# Exhaled breath volatiles in women who currently smoke versus women who never smoked

Healthy adult women who currently smoke were compared with never-smoking women by direct real-time analysis of exhaled breath using proton-transfer-reaction time-of-flight mass spectrometry. A fixed panel of common breath volatiles was measured. Tobacco smoke contains many volatile compounds, some of which are absorbed and later exhaled.

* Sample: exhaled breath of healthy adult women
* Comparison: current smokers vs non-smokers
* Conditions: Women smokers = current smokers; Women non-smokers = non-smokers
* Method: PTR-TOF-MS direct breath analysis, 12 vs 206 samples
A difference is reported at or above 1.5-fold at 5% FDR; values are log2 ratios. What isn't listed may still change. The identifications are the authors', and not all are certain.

Of 10 compounds tested, 1 was higher and none lower in “Women smokers” than in “Women non-smokers”.

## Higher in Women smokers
* Acetonitrile [+1.2, 11/12 agree, q=5e-08]

Acetonitrile is the standout: it is formed when tobacco burns, is absorbed from inhaled smoke and is cleared slowly, which makes it a well-established breath and blood marker of smoking. Values are each compound's share of the measured panel, so the rise is in relative share rather than absolute concentration. The time since the last cigarette is not given, which can influence levels of shorter-lived smoke volatiles.